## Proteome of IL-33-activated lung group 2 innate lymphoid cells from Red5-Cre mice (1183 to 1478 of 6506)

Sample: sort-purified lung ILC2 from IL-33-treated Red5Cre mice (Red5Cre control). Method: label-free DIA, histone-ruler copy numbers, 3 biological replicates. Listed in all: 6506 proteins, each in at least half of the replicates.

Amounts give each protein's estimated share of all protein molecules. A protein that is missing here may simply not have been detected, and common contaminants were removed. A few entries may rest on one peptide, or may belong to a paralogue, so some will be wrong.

Taf15 [Q8BQ46] — 23 ppm
Nsf [P46460] — 23 ppm
Pin1 [Q9QUR7] — 23 ppm
Ndufb11 [O09111] — 23 ppm
Bola2 [Q8BGS2] — 23 ppm
Cox6a1 [P43024] — 23 ppm
Lrrc47 [Q505F5] — 23 ppm
Hmox2 [O70252] — 22 ppm
Sptbn1 [Q62261] — 22 ppm
Cdc5l [Q6A068] — 22 ppm
Ap2a1 [P17426] — 22 ppm
Nek7 [Q9ES74] — 22 ppm
Glyr1 [Q922P9] — 22 ppm
Clns1a [Q61189] — 22 ppm
Akr1c13 [Q8VC28] — 22 ppm
Safb [D3YXK2] — 22 ppm
Nipsnap3b [Q9CQE1] — 22 ppm
Thumpd1 [Q99J36] — 22 ppm
Smc3 [Q9CW03] — 22 ppm
Rrm1 [P07742] — 22 ppm
Cops4 [O88544] — 22 ppm
Tnpo1 [Q8BFY9] — 22 ppm
Ddx19b [Q8R3C7] — 22 ppm
Npepps [Q11011] — 22 ppm
Znf207 [Q9JMD0] — 22 ppm
Mpc2 [Q9D023] — 22 ppm
Gtf2b [P62915] — 22 ppm
Snrpb2 [Q9CQI7] — 22 ppm
Lzic [Q8K3C3] — 22 ppm
Nfkb2 [Q9WTK5] — 22 ppm
Tmed2 [Q9R0Q3] — 22 ppm
Comt [O88587] — 22 ppm
Smarcc1 [P97496] — 22 ppm
Sephs1 [Q8BH69] — 22 ppm
Tmem109 [Q3UBX0] — 22 ppm
Eif2s3x [Q9Z0N1] — 22 ppm
Grk2 [Q99MK8] — 21 ppm
Tbc1d10c [Q8C9V1] — 21 ppm
Ctps2 [P70303] — 21 ppm
Tmx1 [Q8VBT0] — 21 ppm
Pspc1 [Q8R326] — 21 ppm
Acat1 [Q8QZT1] — 21 ppm
Ear1 [P97426] — 21 ppm
Upf1 [Q9EPU0] — 21 ppm
Nudt16l1 [Q8VHN8] — 21 ppm
Hsd17b4 [P51660] — 21 ppm
Mpdu1 [Q9R0Q9] — 21 ppm
Q6PIU9 – Uncharacterized protein FLJ45252 homolog — 21 ppm
Snx2 [Q9CWK8] — 21 ppm
Trir [Q9D735] — 21 ppm
Nasp [Q99MD9] — 21 ppm
Isoc1 [Q91V64] — 21 ppm
Txndc5 [Q91W90] — 21 ppm
Drap1 [Q9D6N5] — 21 ppm
Pgrmc2 [Q80UU9] — 21 ppm
Cops8 [Q8VBV7] — 21 ppm
Pafah1b3 [Q61205] — 21 ppm
Stat5b [P42232] — 21 ppm
Has1 [Q61647] — 21 ppm
Arl8b [Q9CQW2] — 21 ppm
Chmp4b [Q9D8B3] — 21 ppm
Smc2 [Q8CG48] — 21 ppm
Cox7c [P17665] — 21 ppm
Snx12 [O70493] — 21 ppm
Ppp2r2a [Q6P1F6] — 21 ppm
Exosc7 [Q9D0M0] — 21 ppm
Cdk6 [Q64261] — 21 ppm
Nmt1 [O70310] — 21 ppm
Ppp1cb [P62141] — 21 ppm
Lrpprc [Q6PB66] — 21 ppm
Rpl29 [P47915] — 21 ppm
Por [P37040] — 21 ppm
Nmi [O35309] — 21 ppm
Sdhc [Q9CZB0] — 21 ppm
Grpel1 [Q99LP6] — 21 ppm
Emg1 [O35130] — 21 ppm
Hcfc1 [Q61191] — 21 ppm
Top2a [Q01320] — 21 ppm
Nop10 [Q9CQS2] — 21 ppm
Rnf213 [E9Q555] — 21 ppm
Drg2 [Q9QXB9] — 21 ppm
Eif2a [Q8BJW6] — 21 ppm
Copz1 [P61924] — 20 ppm
Mob1a [Q921Y0] — 20 ppm
Tpp2 [Q64514] — 20 ppm
Plekho2 [Q8K124] — 20 ppm
Sacm1l [Q9EP69] — 20 ppm
Rbm17 [Q8JZX4] — 20 ppm
Exosc2 [Q8VBV3] — 20 ppm
Abcf1 [Q6P542] — 20 ppm
Ehd1 [Q9WVK4] — 20 ppm
Ptprcap [Q64697] — 20 ppm
Tecr [Q9CY27] — 20 ppm
Sh3bp1 [P55194] — 20 ppm
Smarcb1 [Q9Z0H3] — 20 ppm
Lnpep [Q8C129] — 20 ppm
Polr2h [Q923G2] — 20 ppm
Galk1 [Q9R0N0] — 20 ppm
Rap1a [P62835] — 20 ppm
Lig1 [P37913] — 20 ppm
Cpne3 [Q8BT60] — 20 ppm
Nxpe2 [Q3U095] — 20 ppm
Tpr [F6ZDS4] — 20 ppm
Ndufb6 [Q3UIU2] — 20 ppm
Mars1 [Q68FL6] — 20 ppm
Glb1 [P23780] — 20 ppm
Nceh1 [Q8BLF1] — 20 ppm
Tomm70 [Q9CZW5] — 20 ppm
Arhgef6 [Q8K4I3] — 20 ppm
Eml4 [Q3UMY5] — 20 ppm
Snrpc [Q62241] — 20 ppm
Phpt1 [Q9DAK9] — 20 ppm
Usp39 [Q3TIX9] — 20 ppm
Smarcd2 [Q99JR8] — 20 ppm
Slc3a2 [P10852] — 20 ppm
Ctsa [P16675] — 20 ppm
Srrt [Q99MR6] — 20 ppm
Mob3a [Q8BSU7] — 20 ppm
Bola1 [Q9D8S9] — 20 ppm
Mtrex [Q9CZU3] — 20 ppm
Stoml2 [Q99JB2] — 19 ppm
Pura [P42669] — 19 ppm
Rtn3 [Q9ES97] — 19 ppm
Exosc8 [Q9D753] — 19 ppm
Letm1 [Q9Z2I0] — 19 ppm
Ppp6c [Q9CQR6] — 19 ppm
Naca [P70670] — 19 ppm
Rfc5 [Q9D0F6] — 19 ppm
Rab27a [Q9ERI2] — 19 ppm
Idi1 [P58044] — 19 ppm
Ap2b1 [Q9DBG3] — 19 ppm
Cops5 [O35864] — 19 ppm
Ppif [Q99KR7] — 19 ppm
Nt5c3a [Q9D020] — 19 ppm
Gnai3 [Q9DC51] — 19 ppm
Tsnax [Q9QZE7] — 19 ppm
S100a9 [P31725] — 19 ppm
Dhrs7 [Q9CXR1] — 19 ppm
Oat [P29758] — 19 ppm
Rassf2 [Q8BMS9] — 19 ppm
Pycr2 [Q922Q4] — 19 ppm
Ddx47 [Q9CWX9] — 19 ppm
Rela [Q04207] — 19 ppm
Rfc2 [Q9WUK4] — 19 ppm
Atp5mj [P56379] — 19 ppm, seen in 2 of 3
Acad9 [Q8JZN5] — 19 ppm
Dnpep [Q9Z2W0] — 18 ppm
Rbm25 [B2RY56] — 18 ppm
Prps2 [Q9CS42] — 18 ppm
Smndc1 [Q8BGT7] — 18 ppm
Pck2 [Q8BH04] — 18 ppm
Chtop [Q9CY57] — 18 ppm
Exosc3 [Q7TQK4] — 18 ppm
Gtpbp1 [O08582] — 18 ppm
Ppp1r10 [Q80W00] — 18 ppm
Hint2 [Q9D0S9] — 18 ppm
Mki67 [E9PVX6] — 18 ppm
Bin1 [O08539] — 18 ppm
Myadm [O35682] — 18 ppm
Eloc [P83940] — 18 ppm
Cstf2 [Q8BIQ5] — 18 ppm
Prpf31 [Q8CCF0] — 18 ppm
Chdh [Q8BJ64] — 18 ppm
Psmd9 [Q9CR00] — 18 ppm
Dera [Q91YP3] — 18 ppm
Ttll12 [Q3UDE2] — 18 ppm
Gabpa [Q00422] — 18 ppm
Nucb1 [Q02819] — 18 ppm
Dpf2 [Q61103] — 18 ppm
Pgm1 [Q9D0F9] — 18 ppm
Eny2 [Q9JIX0] — 18 ppm
Ldhb [P16125] — 18 ppm
Bzw2 [Q91VK1] — 18 ppm
Ddx18 [Q8K363] — 18 ppm
Rnaseh2a [Q9CWY8] — 18 ppm
Wdr82 [Q8BFQ4] — 18 ppm
Sart1 [Q9Z315] — 18 ppm
Cops6 [O88545] — 18 ppm
Nup62 [Q63850] — 18 ppm
Cd82 [P40237] — 18 ppm
Phf5a [P83870] — 18 ppm
Elmo2 [Q8BHL5] — 18 ppm
Rab43 [Q8CG50] — 18 ppm
Acap1 [Q8K2H4] — 18 ppm
Mycbp [Q9EQS3] — 18 ppm
Hsd17b11 [Q9EQ06] — 18 ppm
Ppil1 [Q9D0W5] — 18 ppm
Chchd3 [Q9CRB9] — 18 ppm
Apoa1 [Q00623] — 18 ppm
Cfdp1 [O88271] — 18 ppm
Tbcb [Q9D1E6] — 18 ppm
Fam162a [Q9D6U8] — 18 ppm
Polr2g [P62488] — 18 ppm
Gmppb [Q8BTZ7] — 18 ppm
Rps6ka1 [P18653] — 18 ppm
Brix1 [Q9DCA5] — 18 ppm
Atl3 [Q91YH5] — 18 ppm
Cbr2 [P08074] — 17 ppm
Ndufs7 [Q9DC70] — 17 ppm
Tppp3 [Q9CRB6] — 17 ppm
Stk38 [Q91VJ4] — 17 ppm
Abi1 [Q8CBW3] — 17 ppm
Btf3l4 [Q9CQH7] — 17 ppm
Nit2 [Q9JHW2] — 17 ppm
Exosc5 [Q9CRA8] — 17 ppm
Nmral1 [Q8K2T1] — 17 ppm
Sec23b [Q9D662] — 17 ppm
Tbl1xr1 [Q8BHJ5] — 17 ppm
Timm50 [Q9D880] — 17 ppm
Ddx42 [Q810A7] — 17 ppm
Atad1 [Q9D5T0] — 17 ppm
Dynlt1 [P51807] — 17 ppm
Nup50 [Q9JIH2] — 17 ppm
Eef1a2 [P62631] — 17 ppm
Sdf2l1 [Q9ESP1] — 17 ppm
Plgrkt [Q9D3P8] — 17 ppm
Arl3 [Q9WUL7] — 17 ppm
Pfkl [P12382] — 17 ppm
Rtn4 [Q99P72] — 17 ppm
Rae1 [Q8C570] — 17 ppm
Slc25a20 [Q9Z2Z6] — 17 ppm
Xrn2 [Q9DBR1] — 17 ppm
Rfc4 [Q99J62] — 17 ppm
Ankrd44 [B2RXR6] — 17 ppm
Psph [Q99LS3] — 17 ppm
Thrap3 [Q569Z6] — 17 ppm
Apeh [Q8R146] — 17 ppm
Ctsz [Q9WUU7] — 17 ppm
Rnmt [Q9D0L8] — 17 ppm
Pgp [Q8CHP8] — 17 ppm
Arf5 [P84084] — 17 ppm
Czib [Q8BHG2] — 17 ppm
Gtf2f2 [Q8R0A0] — 17 ppm
Tra2a [Q6PFR5] — 17 ppm
Lars1 [Q8BMJ2] — 17 ppm
Vamp3 [P63024] — 17 ppm
Stat3 [P42227] — 17 ppm
Rhof [Q8BYP3] — 17 ppm
Polr2k [Q63871] — 17 ppm
Tradd [Q3U0V2] — 17 ppm
Nsdhl [Q9R1J0] — 17 ppm
Irf2bp2 [E9Q1P8] — 17 ppm
Chil3 [O35744] — 17 ppm
Cmpk2 [Q3U5Q7] — 17 ppm
Lonp1 [Q8CGK3] — 17 ppm
Lrrc8c [Q8R502] — 17 ppm
RtcA [Q9D7H3] — 17 ppm
Snx5 [Q9D8U8] — 17 ppm
Q9D937 – Uncharacterized protein C11orf98 homolog — 17 ppm
Cops2 [P61202] — 17 ppm
Tcof1 [O08784] — 16 ppm
Naxe [Q8K4Z3] — 16 ppm
Parp3 [Q3ULW8] — 16 ppm
Cd44 [P15379] — 16 ppm
Mtarc2 [Q922Q1] — 16 ppm
Nudcd2 [Q9CQ48] — 16 ppm
U2af1 [Q9D883] — 16 ppm
Ppp1r14b [Q62084] — 16 ppm
Sf3b4 [Q8QZY9] — 16 ppm
Prpf4 [Q9DAW6] — 16 ppm
Ncbp1 [Q3UYV9] — 16 ppm
Cbx1 [P83917] — 16 ppm
Exosc9 [Q9JHI7] — 16 ppm
Prmt5 [Q8CIG8] — 16 ppm
Seh1l [Q8R2U0] — 16 ppm
Faf2 [Q3TDN2] — 16 ppm
Ociad1 [Q9CRD0] — 16 ppm
Cep55 [Q8BT07] — 16 ppm
Fdxr [Q61578] — 16 ppm
Plin3 [Q9DBG5] — 16 ppm
Mbd2 [Q9Z2E1] — 16 ppm
Thop1 [Q8C1A5] — 16 ppm
Polr2e [Q80UW8] — 16 ppm
Asrgl1 [Q8C0M9] — 16 ppm
Eif4b [Q8BGD9] — 16 ppm
Gfus [P23591] — 16 ppm
Kif5b [Q61768] — 16 ppm
Pmpca [Q9DC61] — 16 ppm
Ccdc12 [Q8R344] — 16 ppm
Cpox [P36552] — 16 ppm
Ppp3ca [P63328] — 16 ppm
Ctss [O70370] — 16 ppm
Hspa14 [Q99M31] — 16 ppm
Def6 [Q8C2K1] — 16 ppm
Camk2g [Q923T9] — 16 ppm
Plrg1 [Q922V4] — 16 ppm
Ear2 [P97425] — 16 ppm
Eif4g2 [Q62448] — 16 ppm
Ppa2 [Q91VM9] — 16 ppm
Papola [Q61183] — 16 ppm
Cab39 [Q06138] — 16 ppm
Ranbp3 [Q9CT10] — 16 ppm
Aldoc [P05063] — 16 ppm
Ly6e [Q64253] — 16 ppm
Ppp1r18 [Q8BQ30] — 16 ppm
Gstt2 [Q61133] — 16 ppm